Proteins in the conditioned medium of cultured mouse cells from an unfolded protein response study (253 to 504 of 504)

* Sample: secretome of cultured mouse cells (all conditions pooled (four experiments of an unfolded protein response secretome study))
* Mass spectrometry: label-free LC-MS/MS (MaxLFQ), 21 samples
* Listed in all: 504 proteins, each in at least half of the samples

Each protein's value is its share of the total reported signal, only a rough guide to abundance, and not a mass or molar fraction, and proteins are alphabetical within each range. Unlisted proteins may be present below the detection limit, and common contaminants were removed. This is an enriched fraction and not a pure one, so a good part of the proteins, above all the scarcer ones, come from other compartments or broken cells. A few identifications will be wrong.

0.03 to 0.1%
* Alad – Delta-aminolevulinic acid dehydratase [P10518]  usual location: cytoplasm and cytosol
* Ap2a1 – AP-2 complex subunit alpha-1 [P17426]  usual location: cell membrane and membrane
* Arf1/Arf3/Arf2 – ADP-ribosylation factor 1 [P84078]  usual location: Golgi and synapse
* Atp1a3/Atp1a2/Atp1a1 – Sodium/potassium-transporting ATPase subunit alpha-3 [Q6PIC6]  usual location: cell membrane
* C1qbp – Complement component 1 Q subcomponent-binding protein, mitochondrial [O35658]  usual location: mitochondrion and nucleus
* Calb2 – Calretinin [Q08331]  usual location: synapse and cell projection
* Cmpk1 – UMP-CMP kinase [Q9DBP5]  usual location: nucleus and cytoplasm
* Crym – Ketimine reductase mu-crystallin [O54983]  usual location: cytoplasm
* Dctn1 – Dynactin subunit 1 [O08788]  usual location: cytoplasm and cytoskeleton
* Fasn – Fatty acid synthase [P19096]  usual location: cytoplasm and melanosome
* Gpd1l – Glycerol-3-phosphate dehydrogenase 1-like protein [Q3ULJ0]  usual location: cytoplasm
* Hnrnpd – Heterogeneous nuclear ribonucleoprotein D0 [Q60668]  usual location: nucleus and cytoplasm
* Ipo5 – Importin-5 [Q8BKC5]  usual location: cytoplasm and nucleus
* Nasp – Nuclear autoantigenic sperm protein [Q99MD9]  usual location: cytoplasm and nucleus
* Nln – Neurolysin, mitochondrial [Q91YP2]  usual location: mitochondrion and cytoplasm
* Ola1 – Obg-like ATPase 1 [Q9CZ30]  usual location: cytoplasm and nucleus
* Pfkm – ATP-dependent 6-phosphofructokinase, muscle type [P47857]  usual location: cytoplasm and cell projection
* Phyhipl – Phytanoyl-CoA hydroxylase-interacting protein-like [Q8BGT8]
* Ppa1 – Inorganic pyrophosphatase [Q9D819]  usual location: cytoplasm
* Ppp2ca/Ppp2cb – Serine/threonine-protein phosphatase 2A catalytic subunit alpha isoform [P63330]  usual location: cytoplasm and nucleus
* Prkaca – cAMP-dependent protein kinase catalytic subunit alpha [P05132]  usual location: cytoplasm and cell membrane
* Psmc2 – 26S proteasome regulatory subunit 7 [P46471]  usual location: cytoplasm
* Psmd13 – 26S proteasome non-ATPase regulatory subunit 13 [Q9WVJ2]
* Puf60 – Poly(U)-binding-splicing factor PUF60 [Q3UEB3]  usual location: nucleus
* Pura – Transcriptional activator protein Pur-alpha [P42669]  usual location: nucleus
* Rab11b/Rab11a – Ras-related protein Rab-11B [P46638]  usual location: recycling endosome membrane and cytoplasmic vesicle
* Rab7a – Ras-related protein Rab-7a [P51150]  usual location: cytoplasmic vesicle and phagosome membrane
* Rac1/Rac2 – Ras-related C3 botulinum toxin substrate 1 [P63001]  usual location: cell membrane and melanosome
* Rap1gds1 – Rap1 GTPase-GDP dissociation stimulator 1 [E9Q912]  usual location: cytoplasm and cytosol
* Rpl12 – Large ribosomal subunit protein uL11 [P35979]  usual location: cytoplasm
* Srm – Spermidine synthase [Q64674]
* Stip1 – Stress-induced-phosphoprotein 1 [Q60864]  usual location: cytoplasm and nucleus
* Tmem132a – Transmembrane protein 132A [Q922P8]  usual location: Golgi and endoplasmic reticulum
* Tpp2 – Tripeptidyl-peptidase 2 [Q64514]  usual location: cytoplasm and nucleus

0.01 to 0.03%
* Aars1 – Alanine--tRNA ligase, cytoplasmic [Q8BGQ7]  usual location: cytoplasm and nucleus
* Acat1 – Acetyl-CoA acetyltransferase, mitochondrial [Q8QZT1]  usual location: mitochondrion
* Acp1 – Low molecular weight phosphotyrosine protein phosphatase [Q9D358]  usual location: cytoplasm
* Actn1 – Alpha-actinin-1 [Q7TPR4]  usual location: cytoplasm and cytoskeleton
* Actr1a – Alpha-centractin [P61164]  usual location: cytoplasm and cytoskeleton
* Add1 – Alpha-adducin [Q9QYC0]  usual location: cytoplasm and cytoskeleton
* Adss2 – Adenylosuccinate synthetase isozyme 2 [P46664]  usual location: cytoplasm and mitochondrion
* Akap5 – A-kinase anchor protein 5 [D3YVF0]  usual location: postsynaptic recycling endosome membrane and cell projection
* Akr1b1 – Aldo-keto reductase family 1 member B1 [P45376]  usual location: cytoplasm
* Aldh7a1 – Alpha-aminoadipic semialdehyde dehydrogenase [Q9DBF1]  usual location: cytoplasm and cytosol
* Amph – Amphiphysin [Q7TQF7]  usual location: cytoplasmic vesicle and secretory vesicle
* Anp32e – Acidic leucine-rich nuclear phosphoprotein 32 family member E [P97822]  usual location: cytoplasm and nucleus
* Arpc3 – Actin-related protein 2/3 complex subunit 3 [Q9JM76]  usual location: cytoplasm and cytoskeleton
* Atp5f1a – ATP synthase F(1) complex subunit alpha, mitochondrial [Q03265]  usual location: mitochondrion and cell membrane
* Atp6v1d – V-type proton ATPase subunit D [P57746]  usual location: membrane and cytoplasmic vesicle
* Atxn10 – Ataxin-10 [P28658]  usual location: cytoplasm and perinuclear region
* Bgn – Biglycan [P28653]  usual location: secreted and extracellular space
* Cacybp – Calcyclin-binding protein [Q9CXW3]  usual location: nucleus and cytoplasm
* Cadm3 – Cell adhesion molecule 3 [Q99N28]  usual location: cell membrane and cell junction
* Calu – Calumenin [O35887]  usual location: endoplasmic reticulum and Golgi
* Camk2b/Camk2g – Calcium/calmodulin-dependent protein kinase type II subunit beta [P28652]  usual location: cytoplasm and cytoskeleton
* Camkv – CaM kinase-like vesicle-associated protein [Q3UHL1]  usual location: cell membrane and cytoplasmic vesicle membrane
* Cars1 – Cysteine--tRNA ligase, cytoplasmic [Q9ER72]  usual location: cytoplasm
* Cdh2 – Cadherin-2 [P15116]  usual location: cell membrane and sarcolemma
* Cnrip1 – CB1 cannabinoid receptor-interacting protein 1 [Q5M8N0]
* Cntn1 – Contactin-1 [P12960]  usual location: cell membrane
* Copa – Coatomer subunit alpha [Q8CIE6]  usual location: cytoplasm and Golgi
* Copb2 – Coatomer subunit beta' [O55029]  usual location: cytoplasm and cytosol
* Copg1 – Coatomer subunit gamma-1 [Q9QZE5]  usual location: cytoplasm and cytosol
* Cops2 – COP9 signalosome complex subunit 2 [P61202]  usual location: cytoplasm and nucleus
* Cops8 – COP9 signalosome complex subunit 8 [Q8VBV7]  usual location: cytoplasm and nucleus
* Coro1a – Coronin-1A [O89053]  usual location: cytoplasm and cytoskeleton
* Coro1c – Coronin-1C [Q9WUM4]  usual location: cell membrane and cell projection
* Dcc – Netrin receptor DCC [P70211]  usual location: membrane
* Dcps – m7GpppX diphosphatase [Q9DAR7]  usual location: cytoplasm and nucleus
* Dctn2 – Dynactin subunit 2 [Q99KJ8]  usual location: cytoplasm and cytoskeleton
* Dnm1l – Dynamin-1-like protein [Q8K1M6]  usual location: cytoplasm and cytosol
* Eif3b – Eukaryotic translation initiation factor 3 subunit B [Q8JZQ9]  usual location: cytoplasm and stress granule
* Eif4a1 – Eukaryotic initiation factor 4A-I [P60843]  usual location: cytoplasm and perinuclear region
* Eif4g1 – Eukaryotic translation initiation factor 4 gamma 1 [Q6NZJ6]  usual location: cytoplasm and nucleus
* Epb41l1 – Band 4.1-like protein 1 [Q9Z2H5]  usual location: cytoplasm and cytoskeleton
* Epdr1 – Mammalian ependymin-related protein 1 [Q99M71]  usual location: lysosome and secreted
* Epm2aip1 – EPM2A-interacting protein 1 [Q8VEH5]  usual location: endoplasmic reticulum
* Eprs1 – Bifunctional glutamate/proline--tRNA ligase [Q8CGC7]  usual location: cytoplasm and cytosol
* Etf1 – Eukaryotic peptide chain release factor subunit 1 [Q8BWY3]  usual location: cytoplasm
* Fabp3 – Fatty acid-binding protein, heart [P11404]  usual location: cytoplasm
* Farsb – Phenylalanine--tRNA ligase beta subunit [Q9WUA2]  usual location: cytoplasm
* Fkbp4 – Peptidyl-prolyl cis-trans isomerase FKBP4 [P30416]  usual location: cytoplasm and cytosol
* G3bp2 – Ras GTPase-activating protein-binding protein 2 [P97379]  usual location: cytoplasm and stress granule
* Gaa – Lysosomal alpha-glucosidase [P70699]  usual location: lysosome
* Gad1 – Glutamate decarboxylase 1 [P48318]
* Gars1 – Glycine--tRNA ligase [Q9CZD3]  usual location: cytoplasm and mitochondrion
* Gfus – GDP-L-fucose synthase [P23591]
* Gla – Alpha-galactosidase A [P51569]  usual location: lysosome
* Glb1 – Beta-galactosidase [P23780]  usual location: lysosome
* Glo1 – Lactoylglutathione lyase [Q9CPU0]
* Glrx3 – Glutaredoxin-3 [Q9CQM9]  usual location: cytoplasm and cytosol
* Gnpda1 – Glucosamine-6-phosphate deaminase 1 [O88958]  usual location: cytoplasm
* Gphn – Gephyrin [Q8BUV3]  usual location: postsynaptic cell membrane and cell membrane
* Gpm6a – Neuronal membrane glycoprotein M6-a [P35802]  usual location: cell membrane and cell projection
* Gsto1 – Glutathione S-transferase omega-1 [O09131]  usual location: cytoplasm and cytosol
* Gstp1 – Glutathione S-transferase P 1 [P19157]  usual location: cytoplasm and mitochondrion
* H1-3 – Histone H1.3 [P43277]  usual location: nucleus and chromosome
* Hdhd2 – Haloacid dehalogenase-like hydrolase domain-containing protein 2 [Q3UGR5]
* Hnrnpk – Heterogeneous nuclear ribonucleoprotein K [P61979]  usual location: cytoplasm and nucleus
* Hnrnpl – Heterogeneous nuclear ribonucleoprotein L [Q8R081]  usual location: nucleus and nucleoplasm
* Hspe1 – 10 kDa heat shock protein, mitochondrial [Q64433]  usual location: mitochondrion
* Ilf3 – Interleukin enhancer-binding factor 3 [Q9Z1X4]  usual location: nucleus and nucleolus
* Isoc1 – Isochorismatase domain-containing protein 1 [Q91V64]
* Jup – Junction plakoglobin [Q02257]  usual location: cell junction and adherens junction
* Kif5c – Kinesin heavy chain isoform 5C [P28738]  usual location: cytoplasm and cytoskeleton
* Lhpp – Phospholysine phosphohistidine inorganic pyrophosphate phosphatase [Q9D7I5]  usual location: cytoplasm and nucleus
* Map1a – Microtubule-associated protein 1A [Q9QYR6]  usual location: cytoplasm and cytoskeleton
* Mapt – Microtubule-associated protein tau [P10637]  usual location: cytoplasm and cytosol
* Marcks – Myristoylated alanine-rich C-kinase substrate [P26645]  usual location: cell membrane and cytoplasm
* Me1 – NADP-dependent malic enzyme [P06801]  usual location: cytoplasm
* Naca – Nascent polypeptide-associated complex subunit alpha [Q60817]  usual location: cytoplasm and nucleus
* Nampt – Nicotinamide phosphoribosyltransferase [Q99KQ4]  usual location: nucleus and cytoplasm
* Napb – Beta-soluble NSF attachment protein [P28663]  usual location: membrane
* Ncdn – Neurochondrin [Q9Z0E0]  usual location: cytoplasm and cytosol
* Ndrg3 – Protein NDRG3 [Q9QYF9]
* Ndrg4 – Protein NDRG4 [Q8BTG7]  usual location: cytoplasm and cytosol
* Nfasc – Neurofascin [Q810U3]  usual location: cell membrane
* Nrdc – Nardilysin [Q8BHG1]  usual location: mitochondrion and cell projection
* Nsf – Vesicle-fusing ATPase [P46460]  usual location: cytoplasm
* Nsfl1c – NSFL1 cofactor p47 [Q9CZ44]  usual location: nucleus and Golgi
* Nudc – Nuclear migration protein nudC [O35685]  usual location: cytoplasm and cytoskeleton
* Nutf2 – Nuclear transport factor 2 [P61971]  usual location: cytoplasm and cytosol
* Oga – Protein O-GlcNAcase [Q9EQQ9]  usual location: cytoplasm and nucleus
* Pa2g4 – Proliferation-associated protein 2G4 [P50580]  usual location: cytoplasm and nucleus
* Pafah1b2 – Platelet-activating factor acetylhydrolase IB subunit alpha2 [Q61206]  usual location: cytoplasm
* Pcbp1 – Poly(rC)-binding protein 1 [P60335]  usual location: nucleus and cytoplasm
* Pdia6 – Protein disulfide-isomerase A6 [Q922R8]  usual location: endoplasmic reticulum and cell membrane
* Pepd – Xaa-Pro dipeptidase [Q11136]
* Pgm2l1 – Glucose 1,6-bisphosphate synthase [Q8CAA7]  usual location: cytoplasm and cytosol
* Pgp – Glycerol-3-phosphate phosphatase [Q8CHP8]
* Plbd2 – Putative phospholipase B-like 2 [Q3TCN2]  usual location: lysosome
* Ppid – Peptidyl-prolyl cis-trans isomerase D [Q9CR16]  usual location: cytoplasm and nucleus
* Ppm1g – Protein phosphatase 1G [Q61074]  usual location: nucleus and membrane
* Ppp1cb – Serine/threonine-protein phosphatase PP1-beta catalytic subunit [P62141]  usual location: cytoplasm and nucleus
* Ppp2r2a – Serine/threonine-protein phosphatase 2A 55 kDa regulatory subunit B alpha isoform [Q6P1F6]
* Prdx3 – Thioredoxin-dependent peroxide reductase, mitochondrial [P20108]  usual location: mitochondrion and cytoplasm
* Prdx5 – Peroxiredoxin-5, mitochondrial [P99029]  usual location: mitochondrion and cytoplasm
* Prkar2a – cAMP-dependent protein kinase type II-alpha regulatory subunit [P12367]  usual location: cytoplasm and cell membrane
* Prkcsh – Glucosidase 2 subunit beta [O08795]  usual location: endoplasmic reticulum
* Psmc3 – 26S proteasome regulatory subunit 6A [O88685]  usual location: cytoplasm and nucleus
* Psmc6 – 26S proteasome regulatory subunit 10B [P62334]  usual location: cytoplasm and nucleus
* Psmd1 – 26S proteasome non-ATPase regulatory subunit 1 [Q3TXS7]
* Psmd11 – 26S proteasome non-ATPase regulatory subunit 11 [Q8BG32]
* Psmd12 – 26S proteasome non-ATPase regulatory subunit 12 [Q9D8W5]
* Psmd2 – 26S proteasome non-ATPase regulatory subunit 2 [Q8VDM4]
* Psmd3 – 26S proteasome non-ATPase regulatory subunit 3 [P14685]
* Psmd5 – 26S proteasome non-ATPase regulatory subunit 5 [Q8BJY1]
* Psmd6 – 26S proteasome non-ATPase regulatory subunit 6 [Q99JI4]
* Psme1 – Proteasome activator complex subunit 1 [P97371]
* Psme3 – Proteasome activator complex subunit 3 [P61290]  usual location: nucleus and cytoplasm
* Ptprd – Receptor-type tyrosine-protein phosphatase delta [Q64487]  usual location: membrane
* Ptprs – Receptor-type tyrosine-protein phosphatase S [B0V2N1]  usual location: cell membrane and cell projection
* Ptprz1 – Receptor-type tyrosine-protein phosphatase zeta [B9EKR1]  usual location: cell membrane and secreted
* Rab1a/Rab1b – Ras-related protein Rab-1A [P62821]  usual location: Golgi and endoplasmic reticulum
* Rars1 – Arginine--tRNA ligase, cytoplasmic [Q9D0I9]  usual location: cytoplasm and cytosol
* Rbbp7 – Histone-binding protein RBBP7 [Q60973]  usual location: nucleus
* Rdx – Radixin [P26043]  usual location: cell membrane and cytoplasm
* Rpl11 – Large ribosomal subunit protein uL5 [Q9CXW4]  usual location: nucleus and nucleolus
* Rpl17 – Large ribosomal subunit protein uL22 [Q9CPR4]  usual location: cytoplasm
* Rpl23a – Large ribosomal subunit protein uL23 [P62751]  usual location: cytoplasm and nucleus
* Rpl27 – Large ribosomal subunit protein eL27 [P61358]  usual location: cytoplasm and cytosol
* Rplp0 – Large ribosomal subunit protein uL10 [P14869]  usual location: nucleus and cytoplasm
* Rps10 – Small ribosomal subunit protein eS10 [P63325]  usual location: cytoplasm and nucleus
* Rps18 – Small ribosomal subunit protein uS13 [P62270]  usual location: cytoplasm
* Rps19 – Small ribosomal subunit protein eS19 [Q9CZX8]  usual location: cytoplasm and nucleus
* Rps25 – Small ribosomal subunit protein eS25 [P62852]  usual location: cytoplasm
* Rps3a – Small ribosomal subunit protein eS1 [P97351]  usual location: cytoplasm and nucleus
* Rps8 – Small ribosomal subunit protein eS8 [P62242]  usual location: cytoplasm and membrane
* Rtn4 – Reticulon-4 [Q99P72]  usual location: endoplasmic reticulum and cell membrane
* Rufy3 – Protein RUFY3 [Q9D394]  usual location: cytoplasm and endomembrane system
* Sae1 – SUMO-activating enzyme subunit 1 [Q9R1T2]  usual location: nucleus
* Septin7 – Septin-7 [O55131]  usual location: cytoplasm and chromosome
* Sh3bgrl – Adapter Sh3bgrl [Q9JJU8]  usual location: cytoplasm and cytosol
* Sh3gl2 – Endophilin-A1 [Q62420]  usual location: cytoplasm and membrane
* Skp1 – S-phase kinase-associated protein 1 [Q9WTX5]
* Snd1 – Staphylococcal nuclease domain-containing protein 1 [Q78PY7]  usual location: cytoplasm and nucleus
* Snrpd3 – Small nuclear ribonucleoprotein Sm D3 [P62320]  usual location: cytoplasm and cytosol
* St13 – Hsc70-interacting protein [Q99L47]  usual location: cytoplasm
* Strap – Serine-threonine kinase receptor-associated protein [Q9Z1Z2]  usual location: cytoplasm and nucleus
* Stx12 – Syntaxin-12 [Q9ER00]  usual location: endosome membrane and Golgi
* Stx1b – Syntaxin-1B [P61264]  usual location: membrane
* Syn2 – Synapsin-2 [Q64332]  usual location: synapse
* Syncrip – Heterogeneous nuclear ribonucleoprotein Q [Q7TMK9]  usual location: nucleus and nucleoplasm
* Thumpd1 – THUMP domain-containing protein 1 [Q99J36]
* Trim28 – Transcription intermediary factor 1-beta [Q62318]  usual location: nucleus
* Tuba4a/Tuba8 – Tubulin alpha-4A chain [P68368]  usual location: cytoplasm and cytoskeleton
* Tubb4a – Tubulin beta-4A chain [Q9D6F9]  usual location: cytoplasm and cytoskeleton
* Tufm – Elongation factor Tu, mitochondrial [Q8BFR5]  usual location: mitochondrion
* Txndc17 – Thioredoxin domain-containing protein 17 [Q9CQM5]  usual location: cytoplasm
* Txnl1 – Thioredoxin-like protein 1 [Q8CDN6]  usual location: cytoplasm and nucleus
* Ube2v1/Ube2v2 – Ubiquitin-conjugating enzyme E2 variant 1 [Q9CZY3]  usual location: nucleus
* Uso1 – General vesicular transport factor p115 [Q9Z1Z0]  usual location: cytoplasm and cytosol
* Vcl – Vinculin [Q64727]  usual location: cell membrane and cell junction
* Vps26b – Vacuolar protein sorting-associated protein 26B [Q8C0E2]  usual location: cytoplasm and membrane
* Xpo1 – Exportin-1 [Q6P5F9]  usual location: cytoplasm and nucleus

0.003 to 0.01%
* Acaa2 – 3-ketoacyl-CoA thiolase, mitochondrial [Q8BWT1]  usual location: mitochondrion
* Adsl – Adenylosuccinate lyase [P54822]
* Ahcyl2/Ahcyl1 – Putative adenosylhomocysteinase 3 [Q68FL4]  usual location: cytoplasm and microsome
* Ank2 – Ankyrin-2 [Q8C8R3]  usual location: cytoplasm and cytoskeleton
* Apex1 – DNA repair nuclease/redox regulator APEX1 [P28352]  usual location: nucleus and nucleolus
* Aplp2 – Amyloid beta precursor like protein 2 [Q06335]  usual location: cell membrane and nucleus
* Arl3 – ADP-ribosylation factor-like protein 3 [Q9WUL7]  usual location: Golgi and cytoplasm
* Arrb1 – Beta-arrestin-1 [Q8BWG8]  usual location: cytoplasm and nucleus
* Bin1 – Myc box-dependent-interacting protein 1 [O08539]  usual location: nucleus and cytoplasm
* Cab39 – Calcium-binding protein 39 [Q06138]  usual location: cytoplasm
* Calb1 – Calbindin [P12658]
* Capza1 – F-actin-capping protein subunit alpha-1 [P47753]  usual location: cytoplasm and cytoskeleton
* Cntnap4 – Contactin-associated protein-like 4 [Q99P47]  usual location: presynaptic cell membrane
* Copb1 – Coatomer subunit beta [Q9JIF7]  usual location: cytoplasm and Golgi
* Csde1 – Cold shock domain-containing protein E1 [Q91W50]  usual location: cytoplasm and stress granule
* Ddah2 – Putative hydrolase DDAH2 [Q99LD8]  usual location: cytoplasm and mitochondrion
* Eif3e – Eukaryotic translation initiation factor 3 subunit E [P60229]  usual location: cytoplasm and nucleus
* Eif4e – Eukaryotic translation initiation factor 4E [P63073]  usual location: cytoplasm and p-body
* Eipr1 – EARP and GARP complex-interacting protein 1 [Q8K0G5]  usual location: Golgi
* Elob – Elongin-B [P62869]  usual location: nucleus
* Enoph1 – Enolase-phosphatase E1 [Q8BGB7]  usual location: cytoplasm and nucleus
* Get3 – ATPase GET3 [O54984]  usual location: cytoplasm and endoplasmic reticulum
* Gpc1 – Glypican-1 [Q9QZF2]  usual location: cell membrane and endosome
* Gprin1 – G protein-regulated inducer of neurite outgrowth 1 [Q3UNH4]  usual location: cell membrane and cell projection
* Hnrnpa2b1 – Heterogeneous nuclear ribonucleoproteins A2/B1 [O88569]  usual location: nucleus and nucleoplasm
* Hnrnpf – Heterogeneous nuclear ribonucleoprotein F [Q9Z2X1]  usual location: nucleus and nucleoplasm
* Hnrnph1/Hnrnph2 – Heterogeneous nuclear ribonucleoprotein H [O35737]  usual location: nucleus and nucleoplasm
* Ipo4 – Importin-4 [Q8VI75]  usual location: cytoplasm and nucleus
* Ivd – Isovaleryl-CoA dehydrogenase, mitochondrial [Q9JHI5]  usual location: mitochondrion
* Kpna4 – Importin subunit alpha-3 [O35343]  usual location: cytoplasm and nucleus
* Lap3 – Cytosol aminopeptidase [Q9CPY7]  usual location: cytoplasm
* Lrrc4b – Leucine-rich repeat-containing protein 4B [P0C192]  usual location: membrane and presynaptic cell membrane
* Mvd – Diphosphomevalonate decarboxylase [Q99JF5]  usual location: cytoplasm
* Nae1 – NEDD8-activating enzyme E1 regulatory subunit [Q8VBW6]  usual location: cell membrane
* Nono – Non-POU domain-containing octamer-binding protein [Q99K48]  usual location: nucleus and nucleolus
* Npm1 – Nucleophosmin [Q61937]  usual location: nucleus and nucleolus
* Pak1 – Serine/threonine-protein kinase PAK 1 [O88643]  usual location: cytoplasm and cell junction
* Ppme1 – Protein phosphatase methylesterase 1 [Q8BVQ5]
* Ppp1cc – Serine/threonine-protein phosphatase PP1-gamma catalytic subunit [P63087]  usual location: cytoplasm and nucleus
* Ppp5c – Serine/threonine-protein phosphatase 5 [Q60676]  usual location: nucleus and cytoplasm
* Psmd8 – 26S proteasome non-ATPase regulatory subunit 8 [Q9CX56]
* Rab6b – Ras-related protein Rab-6B [P61294]  usual location: Golgi and endoplasmic reticulum
* Rps12 – Small ribosomal subunit protein eS12 [P63323]  usual location: nucleus and nucleolus
* Rps2 – Small ribosomal subunit protein uS5 [P25444]  usual location: cytoplasm and nucleus
* Rps4x – Small ribosomal subunit protein eS4 [P62702]  usual location: cytoplasm and nucleus
* Sord – Sorbitol dehydrogenase [Q64442]  usual location: mitochondrion and cell projection
* Synj1 – Synaptojanin-1 [Q8CHC4]  usual location: cytoplasm and perinuclear region
* Tp53bp1 – TP53-binding protein 1 [P70399]  usual location: nucleus and chromosome
* Tpm1 – Tropomyosin 1, alpha [G5E8R0]
* Trim2 – Tripartite motif-containing protein 2 [Q9ESN6]  usual location: cytoplasm
* Usp7 – Ubiquitin carboxyl-terminal hydrolase 7 [Q6A4J8]  usual location: nucleus and cytoplasm
* Vars1 – Valine--tRNA ligase [Q9Z1Q9]
* Vat1 – Synaptic vesicle membrane protein VAT-1 homolog [Q62465]  usual location: cytoplasm and mitochondrion

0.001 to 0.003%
* Dync1i2 – Cytoplasmic dynein 1 intermediate chain 2 [O88487]  usual location: cytoplasm and cytoskeleton
* Fth1 – Ferritin heavy chain [P09528]  usual location: cytoplasm and cytoplasmic vesicle
* Hspa1a/Hspa1b – Heat shock 70 kDa protein 1A [Q61696]  usual location: cytoplasm and nucleus
* Rbx1 – E3 ubiquitin-protein ligase RBX1 [P62878]  usual location: cytoplasm and nucleus